Proteins from human acute leukemia cell extract binding a wild-type versus mutated promoter DNA bait

A fragment of a natural human promoter was used as a DNA bait and incubated with nuclear extract from a human acute leukemia cell line. Bound proteins were identified by label-free mass spectrometry. The control bait is the same promoter sequence with a predicted transcription factor binding site mutated. Proteins enriched on the wild-type bait are candidates for the factors that a promoter-activity deep learning model predicted to act through that site.

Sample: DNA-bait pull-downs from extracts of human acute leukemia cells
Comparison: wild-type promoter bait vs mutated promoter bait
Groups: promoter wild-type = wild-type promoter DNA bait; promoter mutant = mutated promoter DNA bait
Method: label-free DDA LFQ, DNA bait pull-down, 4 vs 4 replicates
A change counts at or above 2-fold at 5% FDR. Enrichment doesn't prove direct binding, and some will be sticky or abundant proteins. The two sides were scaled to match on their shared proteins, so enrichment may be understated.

Of 1040 proteins compared, 17 were enriched.

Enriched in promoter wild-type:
RFX1 MHC class II regulatory factor RFX1 | 200×, 4/4 agree
RFX7 DNA-binding protein RFX7 | 4.6×, 4/4 agree
ZNF48 Zinc finger protein 48 | 4×, 4/4 agree
HOXB9 Homeobox protein Hox-B9 | 2.6×, 4/4 agree
NFATC2 Nuclear factor of activated T-cells, cytoplasmic 2 | 2.5×, 4/4 agree
EWSR1 RNA-binding protein EWS | 2.4×, 4/4 agree

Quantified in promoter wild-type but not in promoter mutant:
RFX3 Transcription factor RFX3 | 4/4 replicates
NFYA Nuclear transcription factor Y subunit alpha | 4/4 replicates
ZNF574 Zinc finger protein 574 | 4/4 replicates
NFYB Nuclear transcription factor Y subunit beta | 4/4 replicates
THAP12 52 kDa repressor of the inhibitor of the protein kinase | 4/4 replicates
RFX2 DNA-binding protein RFX2 | 4/4 replicates
NFYC Nuclear transcription factor Y subunit gamma | 4/4 replicates
TADA1 Transcriptional adapter 1 | 4/4 replicates
TIGD1 Tigger transposable element-derived protein 1 | 4/4 replicates
POLR2B DNA-directed RNA polymerase II subunit RPB2 | 4/4 replicates
TIAL1/TIA1 Nucleolysin TIAR | 4/4 replicates

RFX1 shows by far the strongest enrichment, and RFX2, RFX3 and RFX7 follow it. These regulatory factor X proteins bind X-box motifs through their winged-helix domain and can dimerize with one another. All three NF-Y subunits (NFYA, NFYB, NFYC), which bind CCAAT boxes, were not detected with the mutated bait; X-box and CCAAT elements often sit next to each other in promoters such as those of MHC class II genes.